**RNA exonuclease 4 (Rexo4), Rattus norvegicus**

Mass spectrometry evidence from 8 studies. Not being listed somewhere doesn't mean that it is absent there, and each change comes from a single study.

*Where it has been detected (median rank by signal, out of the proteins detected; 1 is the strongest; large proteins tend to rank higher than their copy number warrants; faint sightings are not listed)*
  R28 cells: no. 930 of 4200 (1 study)
  INS-1 cells: no. 1500 of 5000 (1 study)
  heart primordium: no. 2200 of 7200 (1 study)
  cultured neuronal cells: no. 2100 of 6300 (1 study)
  primitive heart tube: no. 3300 of 7100 (1 study)
  INS-1E cells: no. 4500 of 10000 (1 study)
  bone marrow mesenchymal stromal cells: no. 4300 of 7300 (1 study)

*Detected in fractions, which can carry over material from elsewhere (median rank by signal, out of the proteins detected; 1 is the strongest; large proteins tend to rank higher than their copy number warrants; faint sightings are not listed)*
  INS-1E cells, nucleus: no. 1200 of 9300 (1 study)
  L6 myoblasts, membranes: no. 1400 of 6200 (1 study)

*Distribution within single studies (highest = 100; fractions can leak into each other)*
  fractions of INS-1E cells: nucleus 100, membranes 16, whole 11, cytoplasm 2

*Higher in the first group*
  rat RCS chondrosarcoma cells; Torin1 vs untreated, wild type: 1.6-fold (n=4)

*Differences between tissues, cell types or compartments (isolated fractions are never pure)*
  Rattus norvegicus INS-1E cells; cytoplasm vs total lysate: 7-fold lower (n=3)
  Rattus norvegicus INS-1E cells; nucleus vs total lysate: 8.5-fold higher (n=3)